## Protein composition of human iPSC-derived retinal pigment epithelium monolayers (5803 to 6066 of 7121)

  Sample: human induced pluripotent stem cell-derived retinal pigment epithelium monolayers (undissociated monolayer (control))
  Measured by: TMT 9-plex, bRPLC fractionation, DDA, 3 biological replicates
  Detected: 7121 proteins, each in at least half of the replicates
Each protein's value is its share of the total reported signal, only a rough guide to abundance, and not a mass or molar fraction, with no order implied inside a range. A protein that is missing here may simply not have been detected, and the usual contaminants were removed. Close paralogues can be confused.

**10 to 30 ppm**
gene_name	protein
ACBD6	Acyl-CoA-binding domain-containing protein 6
ACTR8	Actin-related protein 8
ADCK5	Uncharacterized aarF domain-containing protein kinase 5
AEBP1	Adipocyte enhancer-binding protein 1
ALG8	Dolichyl pyrophosphate Glc1Man9GlcNAc2 alpha-1,3-glucosyltransferase
ARG2	Arginase-2, mitochondrial
BAD	Bcl2-associated agonist of cell death
BAIAP2L1	BAR/IMD domain-containing adapter protein 2-like 1
BAZ1A	Bromodomain adjacent to zinc finger domain protein 1A
BMPR2	Bone morphogenetic protein receptor type-2
BNIP3	BCL2/adenovirus E1B 19 kDa protein-interacting protein 3
BRMS1L	Breast cancer metastasis-suppressor 1-like protein
BTBD2	BTB/POZ domain-containing protein 2
C1D	Nuclear nucleic acid-binding protein C1D
CCNT2	Cyclin-T2
CDH6	Cadherin-6
CDK5RAP1	Mitochondrial tRNA methylthiotransferase CDK5RAP1
CDKN2A	Cyclin-dependent kinase inhibitor 2A
CENPB	Major centromere autoantigen B
CFAP20	Cilia- and flagella-associated protein 20
CHEK1	Serine/threonine-protein kinase Chk1
CHPF2	Chondroitin sulfate glucuronyltransferase
CHRNA3	Neuronal acetylcholine receptor subunit alpha-3
CMIP	C-Maf-inducing protein
CPNE2	Copine-2
CYP4V2	Cytochrome P450 4V2
DCUN1D4	DCN1-like protein 4
DDX49	Probable ATP-dependent RNA helicase DDX49
DPP8	Dipeptidyl peptidase 8
ELP6	Elongator complex protein 6
ENDOG	Endonuclease G, mitochondrial
ENGASE	Cytosolic endo-beta-N-acetylglucosaminidase
ERI1	3'-5' exoribonuclease 1
EXOC6	Exocyst complex component 6
FAM174B	Membrane protein FAM174B
FAM241B	Protein FAM241B
FAM83G	Protein FAM83G
FBP1	Fructose-1,6-bisphosphatase 1
FBXL12	F-box/LRR-repeat protein 12
FBXW5	F-box/WD repeat-containing protein 5
FHOD1	FH1/FH2 domain-containing protein 1
FIBP	Acidic fibroblast growth factor intracellular-binding protein
FRMPD3	FERM and PDZ domain-containing protein 3
FRRS1L	DOMON domain-containing protein FRRS1L
GABARAPL1	Gamma-aminobutyric acid receptor-associated protein-like 1
GAN	Gigaxonin
GARRE1	Granule associated Rac and RHOG effector protein 1
GDF11	Growth/differentiation factor 11
GDPD5	Glycerophosphodiester phosphodiesterase domain-containing protein 5
GEMIN2	Gem-associated protein 2
GFPT2	Glutamine--fructose-6-phosphate aminotransferase [isomerizing] 2
GNG11/GNGT2	Guanine nucleotide-binding protein G(I)/G(S)/G(O) subunit gamma-11
GNG5	Guanine nucleotide-binding protein G(I)/G(S)/G(O) subunit gamma-5
GORASP1	Golgi reassembly-stacking protein 1
GPN2	GPN-loop GTPase 2
GRB7	Growth factor receptor-bound protein 7
GTF2A2	Transcription initiation factor IIA subunit 2
HAGHL	Hydroxyacylglutathione hydrolase-like protein
HAUS4	HAUS augmin-like complex subunit 4
HAX1	HCLS1-associated protein X-1
HDAC4	Histone deacetylase 4
IMPDH1	Inosine-5'-monophosphate dehydrogenase 1
KAT14	Cysteine-rich protein 2-binding protein
KDM4A	Lysine-specific demethylase 4A
KDM5A	Lysine-specific demethylase 5A
KIAA1755	Uncharacterized protein KIAA1755
KLHL26	Kelch-like protein 26
KRAS	GTPase KRas
LOXL2	Lysyl oxidase homolog 2
LY75/CD302	Lymphocyte antigen 75
MAB21L2	Protein mab-21-like 2
MAGI1	Membrane-associated guanylate kinase, WW and PDZ domain-containing protein 1
MAN2A2	Alpha-mannosidase 2x
MAPKAPK2	MAP kinase-activated protein kinase 2
MARVELD1	MARVEL domain-containing protein 1
MAST4	Microtubule-associated serine/threonine-protein kinase 4
MAT1A	S-adenosylmethionine synthase isoform type-1
MCUB	Calcium uniporter regulatory subunit MCUb, mitochondrial
MED12	Mediator of RNA polymerase II transcription subunit 12
MED14	Mediator of RNA polymerase II transcription subunit 14
MED17	Mediator of RNA polymerase II transcription subunit 17
MED24	Mediator of RNA polymerase II transcription subunit 24
MEGF6	Multiple epidermal growth factor-like domains protein 6
MPC2	Mitochondrial pyruvate carrier 2
MPP1	55 kDa erythrocyte membrane protein
MPPE1	Metallophosphoesterase 1
MRPS28	Small ribosomal subunit protein bS1m
NADSYN1	Glutamine-dependent NAD(+) synthetase
NAV2	Neuron navigator 2
NDEL1	Nuclear distribution protein nudE-like 1
NEK6	Serine/threonine-protein kinase Nek6
NFAT5	Nuclear factor of activated T-cells 5
NGRN	Neugrin
NKAP/NKAPL	NF-kappa-B-activating protein
NTN3/NTN1	Netrin-3
OGFOD1	Prolyl 3-hydroxylase OGFOD1
PDGFD	Platelet-derived growth factor D
PDLIM2	PDZ and LIM domain protein 2
PEX1	Peroxisomal ATPase PEX1
PEX13	Peroxisomal membrane protein PEX13
PHF1	PHD finger protein 1
PHRF1	PHD and RING finger domain-containing protein 1
PIEZO1	Piezo-type mechanosensitive ion channel component 1
PIP5K1C	Phosphatidylinositol 4-phosphate 5-kinase type-1 gamma
PNO1	RNA-binding protein PNO1
POLB	DNA polymerase beta
POLR1G	DNA-directed RNA polymerase I subunit RPA34
POMT2	Protein O-mannosyl-transferase 2
PPP2R3A	Serine/threonine-protein phosphatase 2A regulatory subunit B'' subunit alpha
PRKX/PRKY	cAMP-dependent protein kinase catalytic subunit PRKX
PSEN2	Presenilin-2
PUSL1	tRNA pseudouridine synthase-like 1
PYGO1	Pygopus homolog 1
Q6ZSR9	Uncharacterized protein FLJ45252
RAB28	Ras-related protein Rab-28
RANBP9	Ran-binding protein 9
RAPGEF1	Rap guanine nucleotide exchange factor 1
RASA2	Ras GTPase-activating protein 2
RBKS	Ribokinase
RCHY1	RING finger and CHY zinc finger domain-containing protein 1
REXO4	RNA exonuclease 4
RLF	Zinc finger protein Rlf
RNASE4	Ribonuclease 4
RNF169	E3 ubiquitin-protein ligase RNF169
RNLS	Renalase
SAP130	Histone deacetylase complex subunit SAP130
SAP30BP	SAP30-binding protein
SC5D	Lathosterol oxidase
SDHC	Succinate dehydrogenase cytochrome b560 subunit, mitochondrial
SIRT6	NAD-dependent protein deacylase sirtuin-6
SLC26A6	Solute carrier family 26 member 6
SLC39A12	Zinc transporter ZIP12
SMC1B	Structural maintenance of chromosomes protein 1B
SMG7	Nonsense-mediated mRNA decay factor SMG7
SPATA13	Spermatogenesis-associated protein 13
STARD3NL	STARD3 N-terminal-like protein
SUGCT	Succinyl-CoA:glutarate CoA-transferase
SULF2	Extracellular sulfatase Sulf-2
SUZ12	Polycomb protein SUZ12
TANGO6	Transport and Golgi organization protein 6 homolog
TCF20	Transcription factor 20
TDRD3	Tudor domain-containing protein 3
THOC6	THO complex subunit 6
TIMM10B	Mitochondrial import inner membrane translocase subunit Tim10 B
TIMM17A	Mitochondrial import inner membrane translocase subunit Tim17-A
TMEM70	Transmembrane protein 70, mitochondrial
TRADD	Tumor necrosis factor receptor type 1-associated DEATH domain protein
TRIM24	Transcription intermediary factor 1-alpha
TRMT11	tRNA (guanine(10)-N(2))-methyltransferase TRMT11
TRMT2A	tRNA (uracil-5-)-methyltransferase homolog A
TSC22D2	TSC22 domain family protein 2
TTC7A	Tetratricopeptide repeat protein 7A
TTPAL	Alpha-tocopherol transfer protein-like
TVP23C/TVP23B	Golgi apparatus membrane protein TVP23 homolog C
TWSG1	Twisted gastrulation protein homolog 1
TYW5	tRNA wybutosine-synthesizing protein 5
UCK2	Uridine-cytidine kinase 2
UCKL1	Uridine-cytidine kinase-like 1
UEVLD	Ubiquitin-conjugating enzyme E2 variant 3
UPK3B	Uroplakin-3b
UPRT	Uracil phosphoribosyltransferase homolog
VKORC1L1	Vitamin K epoxide reductase complex subunit 1-like protein 1
WDR45	WD repeat domain phosphoinositide-interacting protein 4
WHR1	Winged helix repair factor 1
XPR1	Solute carrier family 53 member 1
XYLB	Xylulose kinase
YIF1B	Protein YIF1B
ZC3H7A	Zinc finger CCCH domain-containing protein 7A
ZCRB1	Zinc finger CCHC-type and RNA-binding motif-containing protein 1
ZFHX3	Zinc finger homeobox protein 3
ZFHX4	Zinc finger homeobox protein 4
ZGPAT	Zinc finger CCCH-type with G patch domain-containing protein
ZNF14/ZNF699/ZNF124/…	Zinc finger protein 14
ZNF143	Zinc finger protein 143
ZNF414	Zinc finger protein 414
ZNF532	Zinc finger protein 532
ZNF609	Zinc finger protein 609
ZNG1A/ZNG1B/ZNG1C/…	Zinc-regulated GTPase metalloprotein activator 1A

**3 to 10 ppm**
gene	protein_name
ACSL6	Long-chain-fatty-acid--CoA ligase 6
ADAMTS7	A disintegrin and metalloproteinase with thrombospondin motifs 7
ANKRD27	Ankyrin repeat domain-containing protein 27
AP4M1	AP-4 complex subunit mu-1
AP5S1	AP-5 complex subunit sigma-1
ARL5A	ADP-ribosylation factor-like protein 5A
B3GNT9	UDP-GlcNAc:betaGal beta-1,3-N-acetylglucosaminyltransferase 9
BACH1	Transcription regulator protein BACH1
BBS9	Protein PTHB1
BNIP2	BCL2/adenovirus E1B 19 kDa protein-interacting protein 2
C12orf57	Protein C10
CISD3	CDGSH iron-sulfur domain-containing protein 3, mitochondrial
COA1	Cytochrome c oxidase assembly factor 1 homolog
COMTD1	Catechol O-methyltransferase domain-containing protein 1
CORO1A	Coronin-1A
DACH1	Dachshund homolog 1
DCAF6	DDB1- and CUL4-associated factor 6
DCK	Deoxycytidine kinase
DERL1	Derlin-1
DPH6	Diphthine--ammonia ligase
DUS2	tRNA-dihydrouridine(20) synthase [NAD(P)+]-like
ELP5	Elongator complex protein 5
ERAL1	GTPase Era, mitochondrial
ERCC6	DNA excision repair protein ERCC-6
EXOSC4	Exosome complex component RRP41
FBXL8	F-box/LRR-repeat protein 8
FBXO17	F-box only protein 17
GGACT	Gamma-glutamylaminecyclotransferase
GPATCH4	G patch domain-containing protein 4
GPN3	GPN-loop GTPase 3
GPR180	Integral membrane protein GPR180
GYG2	Glycogenin-2
HAUS3	HAUS augmin-like complex subunit 3
HIF1AN	Hypoxia-inducible factor 1-alpha inhibitor
HPD	4-hydroxyphenylpyruvate dioxygenase
HYPK	Huntingtin-interacting protein K
INTS6	Integrator complex subunit 6
KANK3	KN motif and ankyrin repeat domain-containing protein 3
KATNAL1	Katanin p60 ATPase-containing subunit A-like 1
KIAA0513	Uncharacterized protein KIAA0513
KREMEN1	Kremen protein 1
LIG4	DNA ligase 4
MEMO1	Protein MEMO1
MICALL2	MICAL-like protein 2
MPZL1	Myelin protein zero-like protein 1
MSRB3	Methionine-R-sulfoxide reductase B3
NEMP1	Nuclear envelope integral membrane protein 1
NOTCH1	Neurogenic locus notch homolog protein 1
NSUN5	28S rRNA (cytosine-C(5))-methyltransferase
OSBPL5	Oxysterol-binding protein-related protein 5
PAX6	Paired box protein Pax-6
PEG10	Retrotransposon-derived protein PEG10
PJA1	E3 ubiquitin-protein ligase Praja-1
POLR2M/MYZAP	DNA-directed RNA polymerase II subunit GRINL1A
PRUNE2	Protein prune homolog 2
R3HCC1	R3H and coiled-coil domain-containing protein 1
RBM23	Probable RNA-binding protein 23
RNF126	E3 ubiquitin-protein ligase RNF126
RNF130	E3 ubiquitin-protein ligase RNF130
RNF170	E3 ubiquitin-protein ligase RNF170
SAAL1	Protein SAAL1
SALL2	Sal-like protein 2
SBF2	Myotubularin-related protein 13
SCAMP5	Secretory carrier-associated membrane protein 5
SEPSECS	O-phosphoseryl-tRNA(Sec) selenium transferase
SERPINB1	Leukocyte elastase inhibitor
SERPINB2	Plasminogen activator inhibitor 2
SFT2D3	Vesicle transport protein SFT2C
SHOC2	Leucine-rich repeat protein SHOC-2
SIK3	Serine/threonine-protein kinase SIK3
SLC18B1	MFS-type transporter SLC18B1
SLC25A29	Mitochondrial basic amino acids transporter
SLC30A10	Calcium/manganese antiporter SLC30A10
SNAP91	Clathrin coat assembly protein AP180
SYF2	Pre-mRNA-splicing factor SYF2
TACC3	Transforming acidic coiled-coil-containing protein 3
THEM4	Acyl-coenzyme A thioesterase THEM4
TMED3	Transmembrane emp24 domain-containing protein 3
TMEM128	Transmembrane protein 128
TPGS1	Tubulin polyglutamylase complex subunit 1
TRIM26	Tripartite motif-containing protein 26
TRIM65	E3 ubiquitin-protein ligase TRIM65
TSHZ2	Teashirt homolog 2
TTC5	Tetratricopeptide repeat protein 5
UPF2	Regulator of nonsense transcripts 2
VPS37C	Vacuolar protein sorting-associated protein 37C